Syntaxin-1B (STX1B) in Sus scrofa

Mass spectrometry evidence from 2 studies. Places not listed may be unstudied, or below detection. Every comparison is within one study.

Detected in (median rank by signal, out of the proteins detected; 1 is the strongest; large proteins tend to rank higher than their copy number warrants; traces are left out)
* caudate nucleus	no. 120 of 5100 (1 study)
* cerebral cortex	no. 120 of 4600 (1 study)
* pituitary gland	no. 990 of 6400 (1 study)